# Cox20 – Cytochrome c oxidase assembly protein COX20, mitochondrial in Mus musculus [Q9D7J4]

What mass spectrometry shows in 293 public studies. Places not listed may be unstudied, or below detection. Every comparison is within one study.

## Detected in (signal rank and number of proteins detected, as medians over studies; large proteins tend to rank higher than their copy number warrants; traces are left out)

spinal cord stem cell cultures — no. 980 of 7700 (1 study)
fetal liver HSPCs — no. 750 of 3800 (1 study)
right ventricle — no. 890 of 4800 (4 studies, 430 to 2400)
kidney tubules — no. 1000 of 6100 (2 studies, 950 to 1100)
heart — no. 800 of 3500 (30 studies, middle half 550 to 1200)
heart infarct border zone — no. 740 of 2900 (1 study)
left ventricle — no. 990 of 4700 (6 studies, 420 to 2300)
hepatocytes — no. 980 of 4200 (2 studies, 860 to 1100)
intestinal epithelial cells — no. 1500 of 7300 (1 study)
C2C12 myotubes — no. 1400 of 5300 (2 studies, 890 to 1800)
tibialis anterior muscle — no. 1000 of 2800 (1 study)
brown adipose tissue — no. 1500 of 5300 (7 studies, 940 to 3100)
left atrium — no. 1500 of 5300 (2 studies, 1400 to 1700)
cardiomyocytes — no. 900 of 1800 (3 studies, 810 to 2800)
C2C12 cells — no. 1800 of 7200 (1 study)
quadriceps muscle — no. 1400 of 4200 (2 studies, 650 to 2200)
right atrium — no. 1700 of 5500 (2 studies, 1400 to 2000)
heart left ventricle — no. 1200 of 2900 (7 studies, 600 to 2700)
dentate gyrus — no. 1600 of 4700 (1 study)
pancreatic cancer organoids — no. 1700 of 5100 (1 study)
kidney — no. 1800 of 5800 (18 studies, middle half 1600 to 2200)
skeletal muscle fibers — no. 1000 of 1800 (1 study)
brain endothelial cells — no. 1800 of 5500 (3 studies, 1700 to 3300)
gastrocnemius muscle — no. 1600 of 4100 (3 studies, 1300 to 2000)
peritoneal macrophages — no. 2100 of 6800 (1 study)
adipose tissue — no. 2000 of 6500 (1 study)
cardiac outflow tract — no. 2100 of 6200 (1 study)
small intestine epithelium — no. 1800 of 4200 (2 studies, 980 to 2500)
small intestine — no. 2300 of 6900 (1 study)
colon — no. 2600 of 8800 (3 studies, 2000 to 3500)
sperm — no. 1800 of 3800 (2 studies, 1700 to 1800)
Paneth cells (Mus musculus with Salmonella enterica) — no. 2000 of 4600 (1 study)
RIL-175 cells — no. 1300 of 1900 (1 study)
small cell lung cancer cells — no. 2300 of 5700 (1 study)
skeletal muscle — no. 2100 of 4600 (5 studies, 780 to 3600)
Th2 cells — no. 2600 of 7100 (1 study)
cortical neurons — no. 2400 of 6000 (3 studies, 2300 to 2900)
hepatoma cells — no. 2900 of 8600 (1 study)
liver — no. 2300 of 5300 (43 studies, middle half 2000 to 2800)
soleus muscle — no. 2200 of 4800 (3 studies, 1600 to 2500)
Paneth cells — no. 2200 of 4600 (1 study)
splenic red pulp macrophages — no. 2600 of 6400 (1 study)
proximal colon — no. 2500 of 5900 (1 study)
liver-recruited macrophages — no. 2300 of 4600 (1 study)
cultured microglia — no. 2900 of 7000 (1 study)
NCU10K cells — no. 2100 of 3600 (1 study)
gonadal white adipocytes — no. 3100 of 7600 (1 study)
distal colon — no. 2700 of 6000 (1 study)
primary hepatocytes — no. 2500 of 4900 (2 studies, 2300 to 2700)
MIN6 cells — no. 3300 of 8300 (1 study)
hippocampal neurons — no. 3200 of 8000 (1 study)
ileum — no. 2800 of 6100 (1 study)
subcutaneous adipose tissue — no. 3400 of 8700 (1 study)
retina — no. 2800 of 6100 (3 studies, 1900 to 3500)
embryonic cerebral cortex — no. 2900 of 6200 (2 studies, 2200 to 3600)
intestine — no. 3300 of 7800 (2 studies, 2500 to 4000)
thoracic aorta — no. 3300 of 7900 (1 study)
macrophages — no. 2800 of 5500 (2 studies, 2000 to 3500)
CD8+ T cells — no. 3100 of 6900 (7 studies, 2500 to 4400)
primary myoblasts — no. 2700 of 5000 (2 studies, 2300 to 3000)
J774A.1 cells — no. 2900 of 5900 (1 study)
visceral adipose tissue — no. 3600 of 8700 (1 study)
pancreatic islets — no. 3200 of 7200 (4 studies, 2700 to 4600)
cecum — no. 2500 of 4200 (1 study)
circle of Willis — no. 2400 of 4000 (1 study)
immortalized bone marrow-derived macrophages — no. 2900 of 5600 (2 studies, 2500 to 3400)
hematopoietic progenitor cells — no. 3200 of 6600 (1 study)
spinal cord macrophages — no. 3600 of 8400 (1 study)
stomach — no. 3500 of 7700 (3 studies, 1500 to 3600)
osteoclasts — no. 2400 of 3500 (1 study)
BV-2 cells — no. 3600 of 8100 (1 study)
colon epithelial cells — no. 2800 of 4700 (3 studies, 1800 to 4400)
cortex — no. 3300 of 6700 (1 study)
pancreas — no. 3500 of 7400 (2 studies, 3400 to 3600)
diaphragm — no. 3200 of 6100 (1 study)
Y1 cells — no. 2400 of 3400 (1 study)
intestinal organoids — no. 2800 of 4600 (3 studies, 1800 to 3400)
microglia — no. 3500 of 7200 (4 studies, 3000 to 3800)
brain — no. 3300 of 6300 (10 studies, middle half 2900 to 3900)
glomerulus — no. 3100 of 5300 (2 studies, 2500 to 3700)
ovary — no. 3600 of 6900 (2 studies)
cerebellum — no. 3400 of 6000 (3 studies, 2000 to 3900)
IMG microglial cells — no. 3800 of 7700 (2 studies, 3200 to 4400)
cerebral cortex — no. 3600 of 6800 (4 studies, 3100 to 4300)
gastric epithelial cells — no. 2900 of 4400 (1 study)
testis — no. 3900 of 7800 (2 studies, 3200 to 4700)
RAW264.7 cells — no. 3200 of 5300 (3 studies, 2100 to 4100)
hippocampus — no. 3700 of 6700 (9 studies, middle half 3300 to 4100)
hypothalamus — no. 3500 of 6200 (4 studies, 2700 to 4400)
colon (Mus musculus with Citrobacter rodentium) — no. 3100 of 4700 (1 study)
CD4+ T cells — no. 3800 of 7100 (5 studies, 1900 to 4800)
embryonic fibroblasts — no. 3800 of 6900 (6 studies, 2900 to 4100)
MutuDC cells — no. 3700 of 6400 (1 study)
astrocytes — no. 3800 of 6800 (2 studies, 3600 to 4000)
CGR8 cells — no. 3600 of 6000 (1 study)
Neuro-2a cells — no. 3900 of 7200 (2 studies, 3200 to 4600)
epididymal white adipose tissue — no. 3700 of 6200 (3 studies, 3100 to 4000)
calvarial osteoblasts — no. 3300 of 4800 (1 study)
subcutaneous white adipose tissue — no. 3900 of 6900 (2 studies, 3300 to 4500)
large intestine — no. 4100 of 7300 (1 study)
embryonic stem cells — no. 3400 of 4900 (5 studies, 1700 to 3900)
activated B cells — no. 4300 of 7800 (2 studies, 4200 to 4300)
pancreatic cancer cells — no. 4100 of 7100 (1 study)
cytotoxic T cells — no. 4000 of 6700 (4 studies, 3600 to 4400)
spleen — no. 4500 of 8300 (5 studies, 2300 to 5800)
tenocytes — no. 3900 of 6200 (1 study)
lung — no. 4600 of 8400 (3 studies, 4400 to 5700)
blood progenitor cells — no. 4500 of 8300 (1 study)
colon epithelium (Mus musculus with Citrobacter rodentium) — no. 4000 of 6300 (1 study)
bone marrow-derived macrophages — no. 4100 of 6300 (3 studies, 3400 to 4200)
nucleus accumbens — no. 3700 of 5400 (1 study)
sciatic nerve — no. 4200 of 6700 (2 studies, 4200 to 4300)
bone marrow inflammatory monocytes — no. 4300 of 6700 (1 study)
dorsal root ganglion — no. 5100 of 8800 (2 studies, 3500 to 6700)
T cells — no. 4800 of 7400 (1 study)
primary neurons — no. 5500 of 9200 (1 study)

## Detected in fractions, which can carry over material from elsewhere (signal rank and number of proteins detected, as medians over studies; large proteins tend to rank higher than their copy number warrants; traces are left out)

heart, mitochondria — no. 260 of 1300 (7 studies, 150 to 320)
brown adipocytes, mitochondria — no. 600 of 3200 (1 study)
kidney, mitochondria — no. 470 of 1600 (1 study)
heart, membranes — no. 790 of 3800 (2 studies, 230 to 1400)
C2C12 cells, nucleus — no. 1100 of 5800 (1 study)
bone marrow, membranes — no. 2300 of 8500 (1 study)

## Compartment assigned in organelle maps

mitochondrion — cortical neurons, primary neurons, liver, E14TG2a cells

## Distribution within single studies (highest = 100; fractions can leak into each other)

right ventricle 100, left ventricle 77, right atrium 48, left atrium 46
kidney 100, liver 60, brain 53
heart 100, stomach 43, large intestine 33, kidney 27, down to liver 17
dorsal spinal cord 100, dorsal root ganglion 57, sciatic nerve 37
fractions of 4T1 cells: blebbisomes 100, 2800 g pellet 48, motile vesicles 27, large extracellular vesicles 8, down to small extracellular vesicles 1

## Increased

primary B cells from mouse lymph nodes; activated vs naive: 2.5x (n=3)
B cells purified from lymph nodes of adult C57BL/6 mice; anti-CD40 (40 h) vs naive: 1.6x (n=3)
B cells purified from lymph nodes of adult C57BL/6 mice; anti-CD40 + IL-4 (40 h) vs naive: 1.6x (n=3)
B cells purified from lymph nodes of adult C57BL/6 mice; anti-IgM (40 h) vs naive: 2.1x (n=3)
B cells purified from lymph nodes of adult C57BL/6 mice; anti-IgM + anti-CD40 (40 h) vs naive: 2.2x (n=3); this study has 2 more such comparisons
cytoplasmic fraction of bone marrow cells from INR leukemic mice co-cultured with bone marrow endothelial cells; Compound 27 Elovl1 inhibitor (5 days) vs vehicle: 2.4x (n=3)
membrane fraction of bone marrow cells from INR leukemic mice co-cultured with bone marrow endothelial cells; Compound 27 Elovl1 inhibitor (7 days) vs vehicle: 2.7x (n=3)
Ly6C-high CD11b-low monocytes (homeostatic osteoclast precursors) sorted from bone marrow of mice; chronic inflammation vs control, in CD11b-low precursors: 1.6x (n=4)
brain of C57BL/6J mice; 4 weeks vs 1 week of age: 1.6x (n=9)
crude mitochondrial fraction from brown adipose tissue of adult mice; cold (6 °C) for 7 days vs thermoneutrality (30 °C): 2.7x (n=3)
primary CD4+ T cells from mice transduced with an empty vector; CD3/CD28 activation for 48 h vs non-stimulated, empty vector: 1.9x (n=4)
CD8+ T cells from wild-type mice; CD3/CD28 stimulation for 48 h vs not stimulated, Foxk1 knockout: 1.5x (n=4)
gastrocnemius muscle of adult male mice; COX10 knockout vs wild type: 2.3x (n=3)
mouse H2.35 liver epithelial cells; 0.3 µM remdesivir plus 6 µM ivermectin vs infected DMSO control: 3.7x (n=3)
mouse H2.35 liver epithelial cells; remdesivir plus ivermectin vs 0.3 µM remdesivir alone, both infected: 2.8x (n=3)
cultured mouse keratinocytes co-cultured with dermal fibroblasts; Foxn1 overexpression vs GFP control, both in hypoxia: 1.7x
kidney of C57BL/6J mice; 4 weeks vs 1 week of age: 2.3x (n=10)
liver of mice; long-acting glucagon analogue vs vehicle, chow diet: 1.9x (n=4)
liver of mice; long-acting glucagon analogue vs vehicle, wild type on high-fat diet: 1.8x (n=4)
primary hepatocytes isolated from liver of adult male C57BL/6NTac mice and 2D-cultured vs liver of adult male C57BL/6NTac mice; 24 h 2D culture of primary hepatocytes vs whole liver: 1.8x (n=8)
subcutaneous white adipose tissue of male C57BL/6J mice; cold (5 °C) vs thermoneutral (30 °C), 3 weeks: 3.9x (n=5)
white adipose tissue of mice; 5% protein vs 20% protein diet, both high-carbohydrate, wild type: 2.2x (n=4)

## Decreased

splenic CD23+ B cells from mice, purified and stimulated in vitro; TLR9 ligand added vs none, in wild-type B cells stimulated with anti-IgM and anti-CD40: 1.6x (n=4)
splenic CD23+ B cells from mice, purified and stimulated in vitro; TLR9 ligand added vs none, in Rock1 knockout B cells stimulated with anti-IgM and anti-CD40: 1.6x (n=4)
C2C12 mouse myotubes; sorafenib vs DMSO: 3x (n=3)
mouse embryonic fibroblasts and early iPSC colonies during reprogramming with Yamanaka factors; CYLD-deficient vs wild-type, day 3 of reprogramming: 2.3x (n=3)
mouse embryonic fibroblasts and early iPSC colonies during reprogramming with Yamanaka factors; CYLD-deficient vs wild-type, day 4 of reprogramming: 1.8x (n=3)
mouse embryonic fibroblasts and early iPSC colonies during reprogramming with Yamanaka factors; day 3 vs day 0 of reprogramming, CYLD-deficient: 6.7x (n=3)
mouse embryonic stem cells (E14TG2a) differentiated towards epiblast-like cells; 48 h of epiblast-like cell induction vs untreated: 2x (n=4)
ultrapure mitochondria isolated from hearts of 17-week-old mice; Ssbp1 knockout vs control: 1.5x (n=5)
heart tissue of mice; heterozygous Chchd10 mutant knock-in vs wild type: 1.8x (n=4)
Percoll-purified mitochondria from hearts of mice; Tfam knockout vs control: 1.7x (n=2)
Percoll-purified mitochondria from hearts of mice; Mterf4 knockout vs control: 1.8x (n=4)
hearts of mice; Rbm20-R636Q homozygous (DCM) vs wild type, both given PBS: 1.4x (n=4)
NP-40 soluble fraction of left ventricles of 14-17 week old mice; Rbm20 P635L knock-in vs wild type: 1.5x (n=6)
NP-40 soluble fraction of left ventricles of 14-17 week old mice; Rbm20 R636Q knock-in vs wild type: 1.6x (n=6)
neutrophils differentiated from mouse Hoxb8 cells for 4 days vs mouse Hoxb8 cell-derived progenitors, before differentiation; day 4 neutrophils vs day 0 progenitors, control cells: 1.5x (n=3)
J774.2 mouse macrophage cells; Mycobacterium tuberculosis infection (MOI 5, 24 h) vs uninfected: 2.1x (n=3)
kidney of adult mice; unilateral ureteral obstruction vs sham operation: quantified only in Sham (n=5)
cytoplasmic fraction of livers from 3-month-old C57BL/6 mice; hepatocyte-specific Atg7 knockout vs control: 1.6x
oocytes isolated from mouse ovaries; postnatal day 5 vs day 2: 2.4x (n=6)
right ventricle of mice; Pkp2 conditional knockout vs control: 1.5x (n=5)
spleen of C57BL/6J mice; 4 weeks vs 1 week of age: 1.9x (n=10)

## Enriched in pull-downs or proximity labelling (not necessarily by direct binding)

streptavidin pull-downs of mitochondrial proximity-labeled proteins from dissociated kidney cells of healthy C57BL/6 mice; photocatalyst CAT-S labeling vs no-catalyst control: 4.5x (n=3)

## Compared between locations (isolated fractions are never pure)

extracellular vesicles from mouse 4T1 breast cancer cells; MoVes vs small EVs: 26x higher (n=3)
extracellular vesicles from mouse 4T1 breast cancer cells; MoVes vs large EVs: 2.7x higher (n=3)
Mus musculus; brain capillary fraction vs whole brain lysate: 1.6x higher (n=4)
Mus musculus; dorsal spinal cord vs dorsal root ganglia: 1.7x higher (n=6)
Mus musculus; kidney vs brain: 1.8x higher (n=2)
heart tissue of mice; left atrium vs left ventricle: 1.5x lower (n=3)
Mus musculus mitochondria; liver vs heart: 14x lower (n=5)
Mus musculus; pDC vs cDC2: 1.9x higher (n=4)
heart tissue of mice; right atrium vs right ventricle: 2.1x lower (n=3)